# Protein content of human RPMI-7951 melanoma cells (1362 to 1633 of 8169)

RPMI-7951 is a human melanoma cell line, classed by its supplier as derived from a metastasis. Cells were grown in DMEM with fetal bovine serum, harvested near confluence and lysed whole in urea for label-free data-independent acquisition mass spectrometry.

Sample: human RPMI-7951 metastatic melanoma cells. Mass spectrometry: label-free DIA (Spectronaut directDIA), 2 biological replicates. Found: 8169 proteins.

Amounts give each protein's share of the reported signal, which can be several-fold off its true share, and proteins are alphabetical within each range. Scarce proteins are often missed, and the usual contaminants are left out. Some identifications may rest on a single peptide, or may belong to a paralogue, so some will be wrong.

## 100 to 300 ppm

| gene | protein id | protein |
| --- | --- | --- |
| ABT1 | Q9ULW3 | Activator of basal transcription 1 |
| ADI1 | Q9BV57 | Acireductone dioxygenase |
| AGPS | O00116 | Alkyldihydroxyacetonephosphate synthase, peroxisomal |
| AHCYL2 | Q96HN2 | Adenosylhomocysteinase 3 |
| AK1 | P00568 | Adenylate kinase isoenzyme 1 |
| AK4 | P27144 | Adenylate kinase 4, mitochondrial |
| AKAP6 | Q13023 | A-kinase anchor protein 6 |
| ALDH1L2 | Q3SY69 | Mitochondrial 10-formyltetrahydrofolate dehydrogenase |
| ANKRD44 | Q8N8A2 | Serine/threonine-protein phosphatase 6 regulatory ankyrin repeat subunit B |
| ANPEP | P15144 | Aminopeptidase N |
| AP2A2 | O94973 | AP-2 complex subunit alpha-2 |
| BCS1L | Q9Y276 | Mitochondrial chaperone BCS1 |
| BLM | P54132 | RecQ-like DNA helicase BLM |
| BLTP2 | Q14667 | Bridge-like lipid transfer protein family member 2 |
| BOP1 | Q14137 | Ribosome biogenesis protein BOP1 |
| CARM1 | Q86X55 | Histone-arginine methyltransferase CARM1 |
| CD99 | P14209 | CD99 antigen |
| CDC40 | O60508 | Pre-mRNA-processing factor 17 |
| CDKN1C | P49918 | Cyclin-dependent kinase inhibitor 1C |
| CHPF | Q8IZ52 | Chondroitin sulfate synthase 2 |
| CIAPIN1 | Q6FI81 | Anamorsin |
| CKAP5 | Q14008 | Cytoskeleton-associated protein 5 |
| CLINT1 | Q14677 | Clathrin interactor 1 |
| CLNS1A | P54105 | Methylosome subunit pICln |
| COASY | Q13057 | Bifunctional coenzyme A synthase |
| COPS6 | Q7L5N1 | COP9 signalosome complex subunit 6 |
| COX17 | Q14061 | Cytochrome c oxidase copper chaperone |
| COX8A | P10176 | Cytochrome c oxidase subunit 8A, mitochondrial |
| CPNE8 | Q86YQ8 | Copine-8 |
| CRIP2 | P52943 | Cysteine-rich protein 2 |
| CRKL | P46109 | Crk-like protein |
| CSTF1 | Q05048 | Cleavage stimulation factor subunit 1 |
| CTNNA1 | P35221 | Catenin alpha-1 |
| CTSC | P53634 | Dipeptidyl peptidase 1 |
| CYB5R1 | Q9UHQ9 | NADH-cytochrome b5 reductase 1 |
| DNAJC8 | O75937 | DnaJ homolog subfamily C member 8 |
| DNAJC9 | Q8WXX5 | DnaJ homolog subfamily C member 9 |
| DPY30 | Q9C005 | Protein dpy-30 homolog |
| ECE1 | P42892 | Endothelin-converting enzyme 1 |
| ECI2 | O75521 | Enoyl-CoA delta isomerase 2 |
| EDF1 | O60869 | Endothelial differentiation-related factor 1 |
| EMD | P50402 | Emerin |
| EPHX1 | P07099 | Epoxide hydrolase 1 |
| ERGIC3 | Q9Y282 | Endoplasmic reticulum-Golgi intermediate compartment protein 3 |
| EXOSC2 | Q13868 | Exosome complex component RRP4 |
| EXOSC6 | Q5RKV6 | Exosome complex component MTR3 |
| EXOSC7 | Q15024 | Exosome complex component RRP42 |
| EXOSC8 | Q96B26 | Exosome complex component RRP43 |
| FAHD2A | Q96GK7 | Oxaloacetate tautomerase FAHD2A, mitochondrial |
| FAM120A | Q9NZB2 | Constitutive coactivator of PPAR-gamma-like protein 1 |
| FDPS | P14324 | Farnesyl pyrophosphate synthase |
| FERMT2 | Q96AC1 | Fermitin family homolog 2 |
| FN1 | P02751 | Fibronectin |
| FOXK1 | P85037 | Forkhead box protein K1 |
| FYCO1 | Q9BQS8 | FYVE and coiled-coil domain-containing protein 1 |
| G3BP2 | Q9UN86 | Ras GTPase-activating protein-binding protein 2 |
| GCN1 | Q92616 | Stalled ribosome sensor GCN1 |
| GLG1 | Q92896 | Golgi apparatus protein 1 |
| GLS | O94925 | Glutaminase kidney isoform, mitochondrial |
| GMFB | P60983 | Glia maturation factor beta |
| GMPPA | Q96IJ6 | Mannose-1-phosphate guanylyltransferase regulatory subunit alpha |
| GMPPB | Q9Y5P6 | Mannose-1-phosphate guanylyltransferase catalytic subunit beta |
| GNAI3 | P08754 | Guanine nucleotide-binding protein G(i) subunit alpha-3 |
| GNB4 | Q9HAV0 | Guanine nucleotide-binding protein subunit beta-4 |
| GOLIM4 | O00461 | Golgi integral membrane protein 4 |
| GOT1 | P17174 | Aspartate aminotransferase, cytoplasmic |
| GPKOW | Q92917 | G-patch domain and KOW motifs-containing protein |
| GPNMB | Q14956 | Transmembrane glycoprotein NMB |
| GPS1 | Q13098 | COP9 signalosome complex subunit 1 |
| GSPT1 | P15170 | Eukaryotic peptide chain release factor GTP-binding subunit ERF3A |
| GSTM3 | P21266 | Glutathione S-transferase Mu 3 |
| HCFC1 | P51610 | Host cell factor 1 |
| HGS | O14964 | Hepatocyte growth factor-regulated tyrosine kinase substrate |
| ILKAP | Q9H0C8 | Integrin-linked kinase-associated serine/threonine phosphatase 2C |
| ITGA11 | Q9UKX5 | Integrin alpha-11 |
| ITPRID1 | Q6ZRS4 | Protein ITPRID1 |
| IWS1 | Q96ST2 | Protein IWS1 homolog |
| KCTD15 | Q96SI1 | BTB/POZ domain-containing protein KCTD15 |
| KIF1C | O43896 | Kinesin-like protein KIF1C |
| KPNA1 | P52294 | Importin subunit alpha-5 |
| KTN1 | Q86UP2 | Kinectin |
| LAMB1 | P07942 | Laminin subunit beta-1 |
| LRP1 | Q07954 | Prolow-density lipoprotein receptor-related protein 1 |
| LRPAP1 | P30533 | Alpha-2-macroglobulin receptor-associated protein |
| LRRFIP1 | Q32MZ4 | Leucine-rich repeat flightless-interacting protein 1 |
| LRRFIP2 | Q9Y608 | Leucine-rich repeat flightless-interacting protein 2 |
| LSM4 | Q9Y4Z0 | U6 snRNA-associated Sm-like protein LSm4 |
| LSM7 | Q9UK45 | U6 snRNA-associated Sm-like protein LSm7 |
| LTA4H | P09960 | Leukotriene A-4 hydrolase |
| LUC7L | Q9NQ29 | Putative RNA-binding protein Luc7-like 1 |
| LYPLA1 | O75608 | Acyl-protein thioesterase 1 |
| MAP2K1 | Q02750 | Dual specificity mitogen-activated protein kinase kinase 1 |
| MAPRE3 | Q9UPY8 | Microtubule-associated protein RP/EB family member 3 |
| MFF | Q9GZY8 | Mitochondrial fission factor |
| MRE11 | P49959 | Double-strand break repair protein MRE11 |
| MRPL17 | Q9NRX2 | Large ribosomal subunit protein bL17m |
| MRPL23 | Q16540 | Large ribosomal subunit protein uL23m |
| MRPS22 | P82650 | Small ribosomal subunit protein mS22 |
| MRPS34 | P82930 | Small ribosomal subunit protein mS34 |
| MTREX | P42285 | Exosome RNA helicase MTR4 |
| MTX1 | Q13505 | Metaxin-1 |
| MYADM | Q96S97 | Myeloid-associated differentiation marker |
| NAE1 | Q13564 | NEDD8-activating enzyme E1 regulatory subunit |
| NAXE | Q8NCW5 | NAD(P)H-hydrate epimerase |
| NBAS | A2RRP1 | NBAS subunit of NRZ tethering complex |
| NCAM1 | P13591 | Neural cell adhesion molecule 1 |
| NDRG1 | Q92597 | Protein NDRG1 |
| NDUFA2 | O43678 | NADH dehydrogenase [ubiquinone] 1 alpha subcomplex subunit 2 |
| NDUFB1 | O75438 | NADH dehydrogenase [ubiquinone] 1 beta subcomplex subunit 1 |
| NDUFB3 | O43676 | NADH dehydrogenase [ubiquinone] 1 beta subcomplex subunit 3 |
| NDUFB8 | O95169 | NADH dehydrogenase [ubiquinone] 1 beta subcomplex subunit 8, mitochondrial |
| NDUFS7 | O75251 | NADH dehydrogenase [ubiquinone] iron-sulfur protein 7, mitochondrial |
| NECAB2 | Q7Z6G3 | N-terminal EF-hand calcium-binding protein 2 |
| NHP2 | Q9NX24 | H/ACA ribonucleoprotein complex subunit 2 |
| NMT1 | P30419 | Glycylpeptide N-tetradecanoyltransferase 1 |
| NPLOC4 | Q8TAT6 | Nuclear protein localization protein 4 homolog |
| NPTN | Q9Y639 | Neuroplastin |
| NSUN2 | Q08J23 | RNA cytosine C(5)-methyltransferase NSUN2 |
| NUCB2 | P80303 | Nucleobindin-2 |
| NUP107 | P57740 | Nuclear pore complex protein Nup107 |
| NUP133 | Q8WUM0 | Nuclear pore complex protein Nup133 |
| NUP160 | Q12769 | Nuclear pore complex protein Nup160 |
| NUP205 | Q92621 | Nuclear pore complex protein Nup205 |
| NUP54 | Q7Z3B4 | Nucleoporin p54 |
| NUP88 | Q99567 | Nuclear pore complex protein Nup88 |
| OCIAD1 | Q9NX40 | OCIA domain-containing protein 1 |
| OGFR | Q9NZT2 | Opioid growth factor receptor |
| PACSIN2 | Q9UNF0 | Protein kinase C and casein kinase substrate in neurons protein 2 |
| PC | P11498 | Pyruvate carboxylase, mitochondrial |
| PCNX3 | Q9H6A9 | Pecanex-like protein 3 |
| PDE12 | Q6L8Q7 | 2',5'-phosphodiesterase 12 |
| PEA15 | Q15121 | Astrocytic phosphoprotein PEA-15 |
| PELP1 | Q8IZL8 | Proline-, glutamic acid- and leucine-rich protein 1 |
| PHC2 | Q8IXK0 | Polyhomeotic-like protein 2 |
| PKD1 | P98161 | Polycystin-1 |
| PMPCA | Q10713 | Mitochondrial-processing peptidase subunit alpha |
| POFUT1 | Q9H488 | GDP-fucose protein O-fucosyltransferase 1 |
| POGLUT3 | Q7Z4H8 | Protein O-glucosyltransferase 3 |
| POLR1C | O15160 | DNA-directed RNA polymerases I and III subunit RPAC1 |
| PPID | Q08752 | Peptidyl-prolyl cis-trans isomerase D |
| PPIG | Q13427 | Peptidyl-prolyl cis-trans isomerase G |
| PPIH | O43447 | Peptidyl-prolyl cis-trans isomerase H |
| PPIL1 | Q9Y3C6 | Peptidyl-prolyl cis-trans isomerase-like 1 |
| PPP2R2A | P63151 | Serine/threonine-protein phosphatase 2A 55 kDa regulatory subunit B alpha isoform |
| PPP2R5D | Q14738 | Serine/threonine-protein phosphatase 2A 56 kDa regulatory subunit delta isoform |
| PRCP | P42785 | Lysosomal Pro-X carboxypeptidase |
| PRMT5 | O14744 | Protein arginine N-methyltransferase 5 |
| PRNP | P04156 | Major prion protein |
| PRRC2C | Q9Y520 | Protein PRRC2C |
| PSIP1 | O75475 | PC4 and SFRS1-interacting protein |
| PSMB9 | P28065 | Proteasome subunit beta type-9 |
| PURB | Q96QR8 | Transcriptional regulator protein Pur-beta |
| PWP2 | Q15269 | Periodic tryptophan protein 2 homolog |
| RAB3GAP1 | Q15042 | Rab3 GTPase-activating protein catalytic subunit |
| RAD21 | O60216 | Double-strand-break repair protein rad21 homolog |
| RAD50 | Q92878 | DNA repair protein RAD50 |
| RBBP7 | Q16576 | Histone-binding protein RBBP7 |
| RBFOX2 | O43251 | RNA binding protein fox-1 homolog 2 |
| RBM25 | P49756 | RNA-binding protein 25 |
| RFC2 | P35250 | Replication factor C subunit 2 |
| RNF114 | Q9Y508 | E3 ubiquitin-protein ligase RNF114 |
| RNF31 | Q96EP0 | E3 ubiquitin-protein ligase RNF31 |
| RPA2 | P15927 | Replication protein A 32 kDa subunit |
| RPL36A | P83881 | Large ribosomal subunit protein eL42 |
| RTN3 | O95197 | Reticulon-3 |
| SCFD1 | Q8WVM8 | Sec1 family domain-containing protein 1 |
| SEC24D | O94855 | Protein transport protein Sec24D |
| SH3GLB1 | Q9Y371 | Endophilin-B1 |
| SLC16A3 | O15427 | Monocarboxylate transporter 4 |
| SLC25A1 | P53007 | Tricarboxylate transport protein, mitochondrial |
| SLC35B2 | Q8TB61 | Adenosine 3'-phospho 5'-phosphosulfate transporter 1 |
| SLK | Q9H2G2 | STE20-like serine/threonine-protein kinase |
| SMC2 | O95347 | Structural maintenance of chromosomes protein 2 |
| SNRNP40 | Q96DI7 | U5 small nuclear ribonucleoprotein 40 kDa protein |
| SNW1 | Q13573 | SNW domain-containing protein 1 |
| SNX12 | Q9UMY4 | Sorting nexin-12 |
| SNX2 | O60749 | Sorting nexin-2 |
| SNX9 | Q9Y5X1 | Sorting nexin-9 |
| SP100 | P23497 | Nuclear autoantigen Sp-100 |
| SRP72 | O76094 | Signal recognition particle subunit SRP72 |
| SRPRB | Q9Y5M8 | Signal recognition particle receptor subunit beta |
| SRSF5 | Q13243 | Serine/arginine-rich splicing factor 5 |
| STAU1 | O95793 | Double-stranded RNA-binding protein Staufen homolog 1 |
| STK24 | Q9Y6E0 | Serine/threonine-protein kinase 24 |
| STOM | P27105 | Stomatin |
| SUMF2 | Q8NBJ7 | Inactive C-alpha-formylglycine-generating enzyme 2 |
| SYNM | O15061 | Synemin |
| TCERG1 | O14776 | Transcription elongation regulator 1 |
| TIMM10 | P62072 | Mitochondrial import inner membrane translocase subunit Tim10 |
| TIMM50 | Q3ZCQ8 | Mitochondrial import inner membrane translocase subunit TIM50 |
| TIPRL | O75663 | TIP41-like protein |
| TMED5 | Q9Y3A6 | Transmembrane emp24 domain-containing protein 5 |
| TMEM119 | Q4V9L6 | Transmembrane protein 119 |
| TMEM165 | Q9HC07 | Putative divalent cation/proton antiporter TMEM165 |
| TMEM263 | Q8WUH6 | Transmembrane protein 263 |
| TNS3 | Q68CZ2 | Tensin-3 |
| TP53BP1 | Q12888 | TP53-binding protein 1 |
| TPP2 | P29144 | Tripeptidyl-peptidase 2 |
| U2SURP | O15042 | U2 snRNP-associated SURP motif-containing protein |
| UBA6 | A0AVT1 | Ubiquitin-like modifier-activating enzyme 6 |
| UBAP2L | Q14157 | Ubiquitin-associated protein 2-like |
| UBE2D2 | P62837 | Ubiquitin-conjugating enzyme E2 D2 |
| UBE2E2 | Q96LR5 | Ubiquitin-conjugating enzyme E2 E2 |
| UBXN1 | Q04323 | UBX domain-containing protein 1 |
| UBXN7 | O94888 | UBX domain-containing protein 7 |
| UFD1 | Q92890 | Ubiquitin recognition factor in ER-associated degradation protein 1 |
| UFM1 | P61960 | Ubiquitin-fold modifier 1 |
| UQCR10 | Q9UDW1 | Cytochrome b-c1 complex subunit 9 |
| UROD | P06132 | Uroporphyrinogen decarboxylase |
| USP39 | Q53GS9 | Ubiquitin carboxyl-terminal hydrolase 39 |
| VAMP5 | O95183 | Vesicle-associated membrane protein 5 |
| VASP | P50552 | Vasodilator-stimulated phosphoprotein |
| VPS29 | Q9UBQ0 | Vacuolar protein sorting-associated protein 29 |
| VPS4B | O75351 | Vacuolar protein sorting-associated protein 4B |
| WDR12 | Q9GZL7 | Ribosome biogenesis protein WDR12 |
| WDR36 | Q8NI36 | WD repeat-containing protein 36 |
| WDR82 | Q6UXN9 | WD repeat-containing protein 82 |
| ZBTB37 | Q5TC79 | Zinc finger and BTB domain-containing protein 37 |
| ZC3HAV1 | Q7Z2W4 | Zinc finger CCCH-type antiviral protein 1 |
| ZNF326 | Q5BKZ1 | DBIRD complex subunit ZNF326 |
| ZRANB2 | O95218 | Zinc finger Ran-binding domain-containing protein 2 |

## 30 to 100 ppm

| gene | accession | protein name |
| --- | --- | --- |
| ABHD10 | Q9NUJ1 | Palmitoyl-protein thioesterase ABHD10, mitochondrial |
| ACBD3 | Q9H3P7 | Golgi resident protein GCP60 |
| AMPD2 | Q01433 | AMP deaminase 2 |
| ATXN10 | Q9UBB4 | Ataxin-10 |
| BAG2 | O95816 | BAG family molecular chaperone regulator 2 |
| BTF3L4 | Q96K17 | Transcription factor BTF3 homolog 4 |
| CDK1 | P06493 | Cyclin-dependent kinase 1 |
| CHAF1A | Q13111 | Chromatin assembly factor 1 subunit A |
| CIRBP | Q14011 | Cold-inducible RNA-binding protein |
| CUL4B | Q13620 | Cullin-4B |
| DAP3 | P51398 | Small ribosomal subunit protein mS29 |
| DCTN1 | Q14203 | Dynactin subunit 1 |
| DCTN3 | O75935 | Dynactin subunit 3 |
| DERL1 | Q9BUN8 | Derlin-1 |
| EIF2B1 | Q14232 | Translation initiation factor eIF2B subunit alpha |
| ERLIN1 | O75477 | Erlin-1 |
| EXOSC3 | Q9NQT5 | Exosome complex component RRP40 |
| FHL2 | Q14192 | Four and a half LIM domains protein 2 |
| FKBP11 | Q9NYL4 | Peptidyl-prolyl cis-trans isomerase FKBP11 |
| FMO3 | P31513 | Flavin-containing monooxygenase 3 |
| HLA-DRB1 | P01911 | HLA class II histocompatibility antigen, DRB1 beta chain |
| HMGN1 | P05114 | Non-histone chromosomal protein HMG-14 |
| HSD17B12 | Q53GQ0 | Very-long-chain 3-oxoacyl-CoA reductase |
| HSP90AA4P | Q58FG1 | Putative heat shock protein HSP 90-alpha A4 |
| HYDIN | Q4G0P3 | Hydrocephalus-inducing protein homolog |
| IGFBP7 | Q16270 | Insulin-like growth factor-binding protein 7 |
| IRF2BPL | Q9H1B7 | Probable E3 ubiquitin-protein ligase IRF2BPL |
| KPNA2 | P52292 | Importin subunit alpha-1 |
| LMO7 | Q8WWI1 | LIM domain only protein 7 |
| LRRC37B | Q96QE4 | Leucine-rich repeat-containing protein 37B |
| MRPL38 | Q96DV4 | Large ribosomal subunit protein mL38 |
| NAPG | Q99747 | Gamma-soluble NSF attachment protein |
| NDUFA13 | Q9P0J0 | NADH dehydrogenase [ubiquinone] 1 alpha subcomplex subunit 13 |
| NIPSNAP3A | Q9UFN0 | Protein NipSnap homolog 3A |
| PALLD | Q8WX93 | Palladin |
| PFAS | O15067 | Phosphoribosylformylglycinamidine synthase |
| PGM3 | O95394 | Phosphoacetylglucosamine mutase |
| PPIF | P30405 | Peptidyl-prolyl cis-trans isomerase F, mitochondrial |
| PRPF31 | Q8WWY3 | U4/U6 small nuclear ribonucleoprotein Prp31 |
| PRPF38A | Q8NAV1 | Pre-mRNA-splicing factor 38A |
| PSMB8 | P28062 | Proteasome subunit beta type-8 |
| RP2 | O75695 | Protein XRP2 |
| SART1 | O43290 | U4/U6.U5 tri-snRNP-associated protein 1 |
| SELENOF | O60613 | Selenoprotein F |
| SUPT5H | O00267 | Transcription elongation factor SPT5 |
| TBL2 | Q9Y4P3 | Transducin beta-like protein 2 |
| THBS1 | P07996 | Thrombospondin-1 |
| TWF1 | Q12792 | Twinfilin-1 |
| USP10 | Q14694 | Ubiquitin carboxyl-terminal hydrolase 10 |
| XPC | Q01831 | DNA repair protein complementing XP-C cells |
| XPNPEP1 | Q9NQW7 | Xaa-Pro aminopeptidase 1 |